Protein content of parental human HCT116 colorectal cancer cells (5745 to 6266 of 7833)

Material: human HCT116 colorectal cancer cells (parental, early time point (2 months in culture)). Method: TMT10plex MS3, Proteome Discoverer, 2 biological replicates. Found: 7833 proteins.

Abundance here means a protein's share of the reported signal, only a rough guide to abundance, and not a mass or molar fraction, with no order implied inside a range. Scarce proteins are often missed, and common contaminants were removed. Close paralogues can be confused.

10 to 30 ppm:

| gene name | description |
| --- | --- |
| AADAT | Kynurenine/alpha-aminoadipate aminotransferase, mitochondrial |
| ABHD17B | Alpha/beta hydrolase domain-containing protein 17B |
| ABL2 | Tyrosine-protein kinase ABL2 |
| ACD | Adrenocortical dysplasia protein homolog |
| ACSF2 | Medium-chain acyl-CoA ligase ACSF2, mitochondrial |
| ACTR1B | Beta-centractin |
| ACTR6 | Actin-related protein 6 |
| ADAT3 | Probable inactive tRNA-specific adenosine deaminase-like protein 3 |
| AGO3 | Protein argonaute-3 |
| AHR | Aryl hydrocarbon receptor |
| AIRIM | AFG2-interacting ribosome maturation factor |
| ALKBH1 | Nucleic acid dioxygenase ALKBH1 |
| ALKBH2 | DNA oxidative demethylase ALKBH2 |
| AMDHD2 | N-acetylglucosamine-6-phosphate deacetylase |
| ANKRD52 | Serine/threonine-protein phosphatase 6 regulatory ankyrin repeat subunit C |
| AP4B1 | AP-4 complex subunit beta-1 |
| AP4E1 | AP-4 complex subunit epsilon-1 |
| APH1A | Gamma-secretase subunit APH-1A |
| APOBEC3F | DNA dC->dU-editing enzyme APOBEC-3F |
| ARHGAP11A | Rho GTPase-activating protein 11A |
| ARVCF | Splicing regulator ARVCF |
| ATP11A | Phospholipid-transporting ATPase IH |
| ATP5MK | ATP synthase F(0) complex subunit k, mitochondrial |
| BLZF1 | Golgin-45 |
| CAMK1 | Calcium/calmodulin-dependent protein kinase type 1 |
| CARD19 | Caspase recruitment domain-containing protein 19 |
| CCPG1 | Cell cycle progression protein 1 |
| CD276 | CD276 antigen |
| CENPH | Centromere protein H |
| CEPT1 | Choline/ethanolaminephosphotransferase 1 |
| CHAC2 | Glutathione-specific gamma-glutamylcyclotransferase 2 |
| CHMP4C | Charged multivesicular body protein 4c |
| CHTF8 | Chromosome transmission fidelity protein 8 homolog |
| CIAO2A | Cytosolic iron-sulfur assembly component 2A |
| CLN5 | Bis(monoacylglycero)phosphate synthase CLN5 |
| CMC4 | Cx9C motif-containing protein 4 |
| CNKSR1 | Connector enhancer of kinase suppressor of ras 1 |
| CNOT6 | CCR4-NOT transcription complex subunit 6 |
| COASY | Bifunctional coenzyme A synthase |
| COMMD1 | COMM domain-containing protein 1 |
| COMMD9 | COMM domain-containing protein 9 |
| COQ3 | Ubiquinone biosynthesis O-methyltransferase, mitochondrial |
| CORO2A | Coronin-2A |
| CSNK1E | Casein kinase I isoform epsilon |
| CYB561 | Transmembrane ascorbate-dependent reductase CYB561 |
| DDX11 | ATP-dependent DNA helicase DDX11 |
| DDX59 | Probable ATP-dependent RNA helicase DDX59 |
| DERPC | Decreased expression in renal and prostate cancer protein |
| DIPK2A | Divergent protein kinase domain 2A |
| DIRAS1 | GTP-binding protein Di-Ras1 |
| DMTN | Dematin |
| DNA2 | DNA replication ATP-dependent helicase/nuclease DNA2 |
| DNAJC25 | DnaJ homolog subfamily C member 25 |
| DOP1B | Protein DOP1B |
| DPH7 | Diphthine methyltransferase |
| DPYSL4 | Dihydropyrimidinase-related protein 4 |
| DTNA | Dystrobrevin alpha |
| DTWD1 | tRNA-uridine aminocarboxypropyltransferase 1 |
| DUSP9 | Dual specificity protein phosphatase 9 |
| DYM | Dymeclin |
| EAF1 | ELL-associated factor 1 |
| ELFN2 | Protein phosphatase 1 regulatory subunit 29 |
| EML1 | Echinoderm microtubule-associated protein-like 1 |
| ENGASE | Cytosolic endo-beta-N-acetylglucosaminidase |
| ENTPD4 | Ectonucleoside triphosphate diphosphohydrolase 4 |
| EPHB2 | Ephrin type-B receptor 2 |
| ERAP1 | Endoplasmic reticulum aminopeptidase 1 |
| ETV3 | ETS translocation variant 3 |
| EVI5 | Ecotropic viral integration site 5 protein homolog |
| EXO1 | Exonuclease 1 |
| FADS1 | Acyl-CoA (8-3)-desaturase |
| FBH1 | F-box DNA helicase 1 |
| FBXO45 | F-box/SPRY domain-containing protein 1 |
| FIRRM | FIGNL1-interacting regulator of recombination and mitosis |
| FKBP7 | Peptidyl-prolyl cis-trans isomerase FKBP7 |
| FRRS1 | Ferric-chelate reductase 1 |
| FUT11 | GDP-fucose protein O-fucosyltransferase 4 |
| GALK2 | N-acetylgalactosamine kinase |
| GALNT12 | Polypeptide N-acetylgalactosaminyltransferase 12 |
| GDF15 | Growth/differentiation factor 15 |
| GPATCH2 | G patch domain-containing protein 2 |
| GPBP1 | Vasculin |
| GPC4 | Glypican-4 |
| GTPBP8 | GTP-binding protein 8 |
| GZF1 | GDNF-inducible zinc finger protein 1 |
| H2AC4 | Histone H2A type 1-B/E |
| HEATR5A | HEAT repeat-containing protein 5A |
| HPS3 | BLOC-2 complex member HPS3 |
| ICE1 | Little elongation complex subunit 1 |
| IFT20 | Intraflagellar transport protein 20 homolog |
| IFT25 | Intraflagellar transport protein 25 homolog |
| IFT43 | Intraflagellar transport protein 43 homolog |
| IKBKB | Inhibitor of nuclear factor kappa-B kinase subunit beta |
| IL17RA | Interleukin-17 receptor A |
| IMPA2 | Inositol monophosphatase 2 |
| INPP4A | Inositol polyphosphate-4-phosphatase type I A |
| INPP4B | Inositol polyphosphate 4-phosphatase type II |
| INTS15 | Integrator complex subunit 15 |
| ISCA1 | Iron-sulfur cluster assembly 1 homolog, mitochondrial |
| ITPRIP | Inositol 1,4,5-trisphosphate receptor-interacting protein |
| JADE2 | E3 ubiquitin-protein ligase Jade-2 |
| KBTBD6 | Kelch repeat and BTB domain-containing protein 6 |
| KCT2 | Keratinocyte-associated transmembrane protein 2 |
| KIAA1191 | Putative monooxygenase p33MONOX |
| KITLG | Kit ligand |
| KLHL36 | Kelch-like protein 36 |
| KLHL7 | Kelch-like protein 7 |
| LDLRAP1 | Low density lipoprotein receptor adapter protein 1 |
| LIMK1 | LIM domain kinase 1 |
| LIN37 | Protein lin-37 homolog |
| LNX2 | Ligand of Numb protein X 2 |
| LPGAT1 | Acyl-CoA:lysophosphatidylglycerol acyltransferase 1 |
| MAML1 | Mastermind-like protein 1 |
| MAP2 | Microtubule-associated protein 2 |
| MBIP | MAP3K12-binding inhibitory protein 1 |
| MED31 | Mediator of RNA polymerase II transcription subunit 31 |
| MFSD5 | Molybdate-anion transporter |
| MGAT4B | Alpha-1,3-mannosyl-glycoprotein 4-beta-N-acetylglucosaminyltransferase B |
| Mgu | Uroporphyrinogen-III synthase |
| MLF1 | Myeloid leukemia factor 1 |
| MPP2 | MAGUK p55 subfamily member 2 |
| MRC2 | C-type mannose receptor 2 |
| MRFAP1 | MORF4 family-associated protein 1 |
| MROH1 | Maestro heat-like repeat-containing protein family member 1 |
| MRPS21 | Small ribosomal subunit protein bS21m |
| MT-ND5 | NADH-ubiquinone oxidoreductase chain 5 |
| NADK | NAD kinase |
| NAGA | Alpha-N-acetylgalactosaminidase |
| NAGPA | N-acetylglucosamine-1-phosphodiester alpha-N-acetylglucosaminidase |
| NAT1 | Arylamine N-acetyltransferase 1 |
| NDFIP1 | NEDD4 family-interacting protein 1 |
| NEB | Nebulin |
| NEBL | Nebulette |
| NEK1 | Serine/threonine-protein kinase Nek1 |
| NEK4 | Serine/threonine-protein kinase Nek4 |
| NEO1 | Neogenin |
| NHSL1 | NHS-like protein 1 |
| OFD1 | Centriole and centriolar satellite protein OFD1 |
| OSBPL5 | Oxysterol-binding protein-related protein 5 |
| OTUD3 | OTU domain-containing protein 3 |
| PAFAH2 | Platelet-activating factor acetylhydrolase 2, cytoplasmic |
| PDE5A | cGMP-specific 3',5'-cyclic phosphodiesterase |
| PHF19 | PHD finger protein 19 |
| PI4KB | Phosphatidylinositol 4-kinase beta |
| PIKFYVE | 1-phosphatidylinositol 3-phosphate 5-kinase |
| PKNOX1 | Homeobox protein PKNOX1 |
| PMM1 | Phosphomannomutase 1 |
| POLR3F | DNA-directed RNA polymerase III subunit RPC6 |
| POP7 | Ribonuclease P protein subunit p20 |
| POU2F1 | POU domain, class 2, transcription factor 1 |
| PPP2CB | Serine/threonine-protein phosphatase 2A catalytic subunit beta isoform |
| PRKAB1 | 5'-AMP-activated protein kinase subunit beta-1 |
| PRKCI | Protein kinase C iota type |
| PTOV1 | Prostate tumor-overexpressed gene 1 protein |
| PXK | PX domain-containing protein kinase-like protein |
| RAB20 | Ras-related protein Rab-20 |
| RAB27A | Ras-related protein Rab-27A |
| RAB29 | Ras-related protein Rab-7L1 |
| RAB3B | Ras-related protein Rab-3B |
| RAB4A | Ras-related protein Rab-4A |
| RAB5IF | GEL complex subunit OPTI |
| RAD1 | Cell cycle checkpoint protein RAD1 |
| RBBP9 | Serine hydrolase RBBP9 |
| RBMXL1 | RNA binding motif protein, X-linked-like-1 |
| RFX5 | DNA-binding protein RFX5 |
| RGS19 | Regulator of G-protein signaling 19 |
| RNF149 | E3 ubiquitin-protein ligase RNF149 |
| RPS6KB2 | Ribosomal protein S6 kinase beta-2 |
| RREB1 | Ras-responsive element-binding protein 1 |
| RSAD1 | Radical S-adenosyl methionine domain-containing protein 1, mitochondrial |
| RSL24D1 | Probable ribosome biogenesis protein RLP24 |
| RTTN | Rotatin |
| SECISBP2 | Selenocysteine insertion sequence-binding protein 2 |
| SELENOK | Selenoprotein K |
| SELENOT | Thioredoxin reductase-like selenoprotein T |
| SERPINB8 | Serpin B8 |
| SFMBT1 | Scm-like with four MBT domains protein 1 |
| SFT2D3 | Vesicle transport protein SFT2C |
| SGO1 | Shugoshin 1 |
| SH3BP5 | SH3 domain-binding protein 5 |
| SHROOM2 | Protein Shroom2 |
| SIK3 | Serine/threonine-protein kinase SIK3 |
| SIKE1 | Suppressor of IKBKE 1 |
| SIVA1 | Apoptosis regulatory protein Siva |
| SLC15A4 | Solute carrier family 15 member 4 |
| SLC25A30 | Kidney mitochondrial carrier protein 1 |
| SLC25A40 | Mitochondrial glutathione transporter SLC25A40 |
| SMAD3 | Mothers against decapentaplegic homolog 3 |
| SP2 | Transcription factor Sp2 |
| SP6 | Transcription factor Sp6 |
| SPDL1 | Protein Spindly |
| SREK1IP1 | Protein SREK1IP1 |
| STK33 | Serine/threonine-protein kinase 33 |
| SUFU | Suppressor of fused homolog |
| SUV39H2 | Histone-lysine N-methyltransferase SUV39H2 |
| SYNE4 | Nesprin-4 |
| SYTL1 | Synaptotagmin-like protein 1 |
| TBL1X | F-box-like/WD repeat-containing protein TBL1X |
| TEDC1 | Tubulin epsilon and delta complex protein 1 |
| TGFBRAP1 | Transforming growth factor-beta receptor-associated protein 1 |
| TIMM29 | Mitochondrial import inner membrane translocase subunit Tim29 |
| TIMP1 | Metalloproteinase inhibitor 1 |
| TM7SF2 | Delta(14)-sterol reductase TM7SF2 |
| TMEM126B | Complex I assembly factor TMEM126B, mitochondrial |
| TMEM184B | Transmembrane protein 184B |
| TMEM9B | Transmembrane protein 9B |
| TMX4 | Thioredoxin-related transmembrane protein 4 |
| TNRC6C | Trinucleotide repeat-containing gene 6C protein |
| TOR3A | Torsin-3A |
| TPRG1L | Tumor protein p63-regulated gene 1-like protein |
| TPRN | Taperin |
| TRIM3 | Tripartite motif-containing protein 3 |
| TRMT10A | tRNA methyltransferase 10 homolog A |
| TRMT61B | tRNA (adenine(58)-N(1))-methyltransferase, mitochondrial |
| TRPT1 | tRNA 2'-phosphotransferase 1 |
| TSC22D4 | TSC22 domain family protein 4 |
| TSR2 | Pre-rRNA-processing protein TSR2 homolog |
| TTC33 | Tetratricopeptide repeat protein 33 |
| UBE2E3 | Ubiquitin-conjugating enzyme E2 E3 |
| UBXN8 | UBX domain-containing protein 8 |
| ULBP2 | UL16-binding protein 2 |
| UQCC4 | Ubiquinol-cytochrome c reductase complex assembly factor 4 |
| USF1 | Upstream stimulatory factor 1 |
| USP42 | Ubiquitin carboxyl-terminal hydrolase 42 |
| VPS26C | Vacuolar protein sorting-associated protein 26C |
| WDR35 | WD repeat-containing protein 35 |
| WDR37 | WD repeat-containing protein 37 |
| WDR91 | WD repeat-containing protein 91 |
| WDSUB1 | WD repeat, SAM and U-box domain-containing protein 1 |
| YEATS2 | YEATS domain-containing protein 2 |
| YIF1B | Protein YIF1B |
| ZBTB24 | Zinc finger and BTB domain-containing protein 24 |
| ZBTB33 | Transcriptional regulator Kaiso |
| ZBTB40 | Zinc finger and BTB domain-containing protein 40 |
| ZC3H3 | Zinc finger CCCH domain-containing protein 3 |
| ZDHHC6 | Palmitoyltransferase ZDHHC6 |
| ZFAND2B | AN1-type zinc finger protein 2B |
| ZFYVE1 | Zinc finger FYVE domain-containing protein 1 |
| ZNF507 | Zinc finger protein 507 |
| ZNF691 | Zinc finger protein 691 |
| ZNF800 | Zinc finger protein 800 |
| ZNHIT2 | Zinc finger HIT domain-containing protein 2 |

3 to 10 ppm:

| symbol | description |
| --- | --- |
| ABCB8 | Mitochondrial potassium channel ATP-binding subunit |
| ACTBL2 | Beta-actin-like protein 2 |
| ACYP2 | Acylphosphatase-2 |
| AGAP1 | Arf-GAP with GTPase, ANK repeat and PH domain-containing protein 1 |
| AKTIP | AKT-interacting protein |
| ALG6 | Dolichyl pyrophosphate Man9GlcNAc2 alpha-1,3-glucosyltransferase |
| ANK3 | Ankyrin-3 |
| ANO10 | Anoctamin-10 |
| AP4M1 | AP-4 complex subunit mu-1 |
| APPBP2 | Amyloid protein-binding protein 2 |
| ATF6 | Cyclic AMP-dependent transcription factor ATF-6 alpha |
| ATN1 | Atrophin-1 |
| ATXN7L3 | Ataxin-7-like protein 3 |
| AXIN1 | Axin-1 |
| B3GALT6 | Beta-1,3-galactosyltransferase 6 |
| B3GLCT | Beta-1,3-glucosyltransferase |
| BAK1 | Bcl-2 homologous antagonist/killer |
| BAP1 | Ubiquitin carboxyl-terminal hydrolase BAP1 |
| BCL7A | B-cell CLL/lymphoma 7 protein family member A |
| BDH2 | Dehydrogenase/reductase SDR family member 6 |
| BMAL1 | Basic helix-loop-helix ARNT-like protein 1 |
| BRAF | Serine/threonine-protein kinase B-raf |
| BRMS1L | Breast cancer metastasis-suppressor 1-like protein |
| BTRC | F-box/WD repeat-containing protein 1A |
| C16orf87 | UPF0547 protein C16orf87 |
| CAMK1D | Calcium/calmodulin-dependent protein kinase type 1D |
| CBR3 | Carbonyl reductase [NADPH] 3 |
| CCNYL1 | Cyclin-Y-like protein 1 |
| CDC7 | Cell division cycle 7-related protein kinase |
| CDK10 | Cyclin-dependent kinase 10 |
| CDK16 | Cyclin-dependent kinase 16 |
| CDK17 | Cyclin-dependent kinase 17 |
| CDKN1B | Cyclin-dependent kinase inhibitor 1B |
| CDR2L | Cerebellar degeneration-related protein 2-like |
| CDT1 | DNA replication factor Cdt1 |
| CENPI | Centromere protein I |
| CEP128 | Centrosomal protein of 128 kDa |
| CEP350 | Centrosome-associated protein 350 |
| CHD6 | Chromodomain-helicase-DNA-binding protein 6 |
| CHDH | Choline dehydrogenase, mitochondrial |
| CHML | Rab proteins geranylgeranyltransferase component A 2 |
| CHST14 | Carbohydrate sulfotransferase 14 |
| CLEC16A | Protein CLEC16A |
| CNTLN | Centlein |
| COMMD5 | COMM domain-containing protein 5 |
| CPA4 | Carboxypeptidase A4 |
| CRBN | Protein cereblon |
| CRELD1 | Protein disulfide isomerase CRELD1 |
| CSNK1G1 | Casein kinase I isoform gamma-1 |
| CST6 | Cystatin-M |
| CTBS | Di-N-acetylchitobiase |
| CTIF | CBP80/20-dependent translation initiation factor |
| CTSL | Procathepsin L |
| CXXC5 | CXXC-type zinc finger protein 5 |
| CYTH1 | Cytohesin-1 |
| DAB2IP | Disabled homolog 2-interacting protein |
| DCAF11 | DDB1- and CUL4-associated factor 11 |
| DCUN1D4 | DCN1-like protein 4 |
| DDX11L8 | Putative ATP-dependent DNA helicase DDX11-like protein 8 |
| DECR2 | Peroxisomal 2,4-dienoyl-CoA reductase [(3E)-enoyl-CoA-producing] |
| DESI2 | Deubiquitinase DESI2 |
| DHDDS | Dehydrodolichyl diphosphate synthase complex subunit DHDDS |
| DKK1 | Dickkopf-related protein 1 |
| DLG3 | Disks large homolog 3 |
| DNAH17 | Dynein axonemal heavy chain 17 |
| DNAJC14 | DnaJ homolog subfamily C member 14 |
| DPP8 | Dipeptidyl peptidase 8 |
| DPY30 | Protein dpy-30 homolog |
| DTX3L | E3 ubiquitin-protein ligase DTX3L |
| DYNLT1 | Dynein light chain Tctex-type 1 |
| E2F6 | Transcription factor E2F6 |
| EIF5A2 | Eukaryotic translation initiation factor 5A-2 |
| EPS8L1 | Epidermal growth factor receptor kinase substrate 8-like protein 1 |
| ESRRA | Steroid hormone receptor ERR1 |
| FAM234A | Protein FAM234A |
| FAM89A | Protein FAM89A |
| FANCA | Fanconi anemia group A protein |
| FASTKD3 | FAST kinase domain-containing protein 3, mitochondrial |
| FMNL2 | Formin-like protein 2 |
| FNTB | Protein farnesyltransferase subunit beta |
| FOXP4 | Forkhead box protein P4 |
| GOLT1B | Vesicle transport protein GOT1B |
| GON7 | EKC/KEOPS complex subunit GON7 |
| GPAT4 | Glycerol-3-phosphate acyltransferase 4 |
| GPRC5C | G-protein coupled receptor family C group 5 member C |
| GRB10 | Growth factor receptor-bound protein 10 |
| HACD2 | Very-long-chain (3R)-3-hydroxyacyl-CoA dehydratase 2 |
| HDAC7 | Histone deacetylase 7 |
| HGFAC | Hepatocyte growth factor activator serine protease |
| HMGCR | 3-hydroxy-3-methylglutaryl-coenzyme A reductase |
| HPS5 | BLOC-2 complex member HPS5 |
| IGFBP2 | Insulin-like growth factor-binding protein 2 |
| IPP | Actin-binding protein IPP |
| IPPK | Inositol-pentakisphosphate 2-kinase |
| ISOC2 | Isochorismatase domain-containing protein 2 |
| ITPR2 | Inositol 1,4,5-trisphosphate-gated calcium channel ITPR2 |
| JUND | Transcription factor JunD |
| KAT6A | Histone acetyltransferase KAT6A |
| KAZN | Kazrin |
| KBTBD4 | Kelch repeat and BTB domain-containing protein 4 |
| KCTD5 | BTB/POZ domain-containing protein KCTD5 |
| KDM1B | Lysine-specific histone demethylase 2 |
| KDM2B | Lysine-specific demethylase 2B |
| KIAA1217 | Sickle tail protein homolog |
| KLHL42 | Kelch-like protein 42 |
| KMT5A | N-lysine methyltransferase KMT5A |
| L1CAM | Neural cell adhesion molecule L1 |
| LIPE | Hormone-sensitive lipase |
| LMO7 | LIM domain only protein 7 |
| LRRC8C | Volume-regulated anion channel subunit LRRC8C |
| LYSMD3 | LysM and putative peptidoglycan-binding domain-containing protein 3 |
| MAN1B1 | Endoplasmic reticulum mannosyl-oligosaccharide 1,2-alpha-mannosidase |
| MAP3K2 | Mitogen-activated protein kinase kinase kinase 2 |
| MAP4K3 | Mitogen-activated protein kinase kinase kinase kinase 3 |
| MAPKAP1 | Target of rapamycin complex 2 subunit MAPKAP1 |
| MAST2 | Microtubule-associated serine/threonine-protein kinase 2 |
| MAU2 | MAU2 chromatid cohesion factor homolog |
| MBTD1 | MBT domain-containing protein 1 |
| MCCC1 | Methylcrotonoyl-CoA carboxylase subunit alpha, mitochondrial |
| MED19 | Mediator of RNA polymerase II transcription subunit 19 |
| METTL26 | Methyltransferase-like 26 |
| METTL9 | Protein-L-histidine N-pros-methyltransferase |
| MEX3D | RNA-binding protein MEX3D |
| MFGE8 | Lactadherin |
| MICALL1 | MICAL-like protein 1 |
| MKNK1 | MAP kinase-interacting serine/threonine-protein kinase 1 |
| MKRN1 | E3 ubiquitin-protein ligase makorin-1 |
| MLXIP | MLX-interacting protein |
| MOCS2 | Molybdopterin synthase catalytic subunit |
| MPHOSPH9 | M-phase phosphoprotein 9 |
| MRPS14 | Small ribosomal subunit protein uS14m |
| MRPS24 | Small ribosomal subunit protein uS3m |
| MRTFA | Myocardin-related transcription factor A |
| MSL1 | Male-specific lethal 1 homolog |
| MSRB2 | Methionine-R-sulfoxide reductase B2, mitochondrial |
| MTBP | Mdm2-binding protein |
| MTFR1 | Mitochondrial fission regulator 1 |
| MTHFSD | Methenyltetrahydrofolate synthase domain-containing protein |
| MUL1 | Mitochondrial ubiquitin ligase activator of NFKB 1 |
| MYL9 | Myosin regulatory light polypeptide 9 |
| NDUFAF5 | Arginine-hydroxylase NDUFAF5, mitochondrial |
| NDUFAF8 | NADH dehydrogenase [ubiquinone] 1 alpha subcomplex assembly factor 8 |
| NFIL3 | Nuclear factor interleukin-3-regulated protein |
| NFKBIL1 | NF-kappa-B inhibitor-like protein 1 |
| NICOL1 | NELL2-interacting cell ontogeny regulator 1 |
| NIPSNAP3A | Protein NipSnap homolog 3A |
| NKAPD1 | Uncharacterized protein NKAPD1 |
| NLRX1 | NLR family member X1 |
| NOMO1 | BOS complex subunit NOMO1 |
| NPW | Neuropeptide W |
| OTUD5 | OTU domain-containing protein 5 |
| OXLD1 | Oxidoreductase-like domain-containing protein 1 |
| PALM3 | Paralemmin-3 |
| PANK2 | Pantothenate kinase 2, mitochondrial |
| PANK3 | Pantothenate kinase 3 |
| PCBD2 | Pterin-4-alpha-carbinolamine dehydratase 2 |
| PDSS1 | All trans-polyprenyl-diphosphate synthase PDSS1 |
| PDZD11 | PDZ domain-containing protein 11 |
| PHF12 | PHD finger protein 12 |
| PHF20 | PHD finger protein 20 |
| PIAS1 | E3 SUMO-protein ligase PIAS1 |
| PIAS2 | E3 SUMO-protein ligase PIAS2 |
| PIAS4 | E3 SUMO-protein ligase PIAS4 |
| PIMREG | Protein PIMREG |
| PIP4K2B | Phosphatidylinositol 5-phosphate 4-kinase type-2 beta |
| PIP4P2 | Type 2 phosphatidylinositol 4,5-bisphosphate 4-phosphatase |
| PKN3 | Serine/threonine-protein kinase N3 |
| PLCD1 | 1-phosphatidylinositol 4,5-bisphosphate phosphodiesterase delta-1 |
| PLD1 | Phospholipase D1 |
| PLEKHH3 | Pleckstrin homology domain-containing family H member 3 |
| PLGRKT | Plasminogen receptor (KT) |
| PNPLA2 | Patatin-like phospholipase domain-containing protein 2 |
| POMGNT1 | Protein O-linked-mannose beta-1,2-N-acetylglucosaminyltransferase 1 |
| PPFIA3 | Liprin-alpha-3 |
| PPP3CB | Serine/threonine-protein phosphatase 2B catalytic subunit beta isoform |
| PPP4R3B | Serine/threonine-protein phosphatase 4 regulatory subunit 3B |
| PRDM10 | PR domain zinc finger protein 10 |
| PRELID1 | PRELI domain-containing protein 1, mitochondrial |
| PRKCZ | Protein kinase C zeta type |
| PRR12 | Proline-rich protein 12 |
| PRRX2 | Paired mesoderm homeobox protein 2 |
| PRUNE1 | Exopolyphosphatase PRUNE1 |
| PSMB9 | Proteasome subunit beta type-9 |
| PTPRE | Receptor-type tyrosine-protein phosphatase epsilon |
| PUSL1 | tRNA pseudouridine synthase-like 1 |
| PWWP3A | PWWP domain-containing DNA repair factor 3A |
| PYROXD1 | Pyridine nucleotide-disulfide oxidoreductase domain-containing protein 1 |
| Q6ZSR9 | Uncharacterized protein FLJ45252 |
| RAB28 | Ras-related protein Rab-28 |
| RAB38 | Ras-related protein Rab-38 |
| RAD54L2 | Helicase ARIP4 |
| RANGRF | Ran guanine nucleotide release factor |
| RASA3 | Ras GTPase-activating protein 3 |
| RBPMS2 | RNA-binding protein with multiple splicing 2 |
| RCOR2 | REST corepressor 2 |
| RDH10 | Retinol dehydrogenase 10 |
| REEP3 | Receptor expression-enhancing protein 3 |
| REL | Proto-oncogene c-Rel |
| RNASEH2C | Ribonuclease H2 subunit C |
| RNF185 | E3 ubiquitin-protein ligase RNF185 |
| RTL8C | Retrotransposon Gag-like protein 8C |
| S100A3 | Protein S100-A3 |
| SAMD13 | Sterile alpha motif domain-containing protein 13 |
| SCRN3 | Secernin-3 |
| SDHAF4 | Succinate dehydrogenase assembly factor 4, mitochondrial |
| SELENOM | Selenoprotein M |
| SEMA4B | Semaphorin-4B |
| SEPTIN3 | Neuronal-specific septin-3 |
| SGSH | N-sulphoglucosamine sulphohydrolase |
| SGSM3 | Small G protein signaling modulator 3 |
| SH3BP5L | SH3 domain-binding protein 5-like |
| SHB | SH2 domain-containing adapter protein B |
| SIX4 | Homeobox protein SIX4 |
| SLC25A21 | Mitochondrial 2-oxodicarboxylate carrier |
| SLC26A6 | Solute carrier family 26 member 6 |
| SLC30A9 | Proton-coupled zinc antiporter SLC30A9, mitochondrial |
| SLC9A6 | Sodium/hydrogen exchanger 6 |
| SLC9A7 | Sodium/hydrogen exchanger 7 |
| SNAPC4 | snRNA-activating protein complex subunit 4 |
| SNRNP48 | U11/U12 small nuclear ribonucleoprotein 48 kDa protein |
| SNX11 | Sorting nexin-11 |
| SSBP3 | Single-stranded DNA-binding protein 3 |
| STEAP2 | Metalloreductase STEAP2 |
| STOM | Stomatin |
| SUPT20H | Transcription factor SPT20 homolog |
| SYNE1 | Nesprin-1 |
| TAB2 | TGF-beta-activated kinase 1 and MAP3K7-binding protein 2 |
| TADA1 | Transcriptional adapter 1 |
| TADA2B | Transcriptional adapter 2-beta |
| TAF3 | Transcription initiation factor TFIID subunit 3 |
| TAF6L | TAF6-like RNA polymerase II p300/CBP-associated factor-associated factor 65 kDa subunit 6L |
| TAPBP | Tapasin |
| TAPT1 | Transmembrane anterior posterior transformation protein 1 homolog |
| TARS3 | Threonine--tRNA ligase 2, cytoplasmic |
| TCP11L1 | T-complex protein 11-like protein 1 |
| TCTN3 | Tectonic-3 |
| TGFBR1 | TGF-beta receptor type-1 |
| TLE5 | TLE family member 5 |
| TNFRSF10D | Tumor necrosis factor receptor superfamily member 10D |
| TNIK | TRAF2 and NCK-interacting protein kinase |
| TOPORS | E3 ubiquitin-protein ligase Topors |
| TP53I11 | Tumor protein p53-inducible protein 11 |
| TPM1 | Tropomyosin alpha-1 chain |
| TRAF6 | TNF receptor-associated factor 6 |
| TRIM13 | E3 ubiquitin-protein ligase TRIM13 |
| TRIM37 | E3 ubiquitin-protein ligase TRIM37 |
| TRIQK | Triple QxxK/R motif-containing protein |
| TSC22D2 | TSC22 domain family protein 2 |
| TTYH2 | Protein tweety homolog 2 |
| TUBGCP5 | Gamma-tubulin complex component 5 |
| UBE3B | Ubiquitin-protein ligase E3B |
| UBL7 | Ubiquitin-like protein 7 |
| UMAD1 | UBAP1-MVB12-associated (UMA)-domain containing protein 1 |
| USP1 | Ubiquitin carboxyl-terminal hydrolase 1 |
| VAMP3 | Vesicle-associated membrane protein 3 |
| VHL | von Hippel-Lindau disease tumor suppressor |
| VPS13D | Intermembrane lipid transfer protein VPS13D |
| VPS37C | Vacuolar protein sorting-associated protein 37C |
| VSIR | V-type immunoglobulin domain-containing suppressor of T-cell activation |
| WASHC2C | WASH complex subunit 2C |
| WDTC1 | WD and tetratricopeptide repeats protein 1 |
| WRAP73 | WD repeat-containing protein WRAP73 |
| WWC1 | Protein KIBRA |
| WWP1 | NEDD4-like E3 ubiquitin-protein ligase WWP1 |
| WWP2 | NEDD4-like E3 ubiquitin-protein ligase WWP2 |
| XRCC3 | DNA repair protein XRCC3 |
| YAE1 | Protein YAE1 homolog |
| ZCCHC17 | Zinc finger CCHC domain-containing protein 17 |
| ZCCHC2 | Zinc finger CCHC domain-containing protein 2 |
| ZHX2 | Zinc fingers and homeoboxes protein 2 |
| ZMIZ1 | Zinc finger MIZ domain-containing protein 1 |
| ZNF131 | Zinc finger protein 131 |
| ZNF195 | Zinc finger protein 195 |
| ZNF264 | Zinc finger protein 264 |
| ZNF275 | Zinc finger protein 275 |
| ZNF318 | Zinc finger protein 318 |
| ZNF490 | Zinc finger protein 490 |
| ZNF581 | Zinc finger protein 581 |
| ZNF740 | Zinc finger protein 740 |
| ZSWIM8 | Zinc finger SWIM domain-containing protein 8 |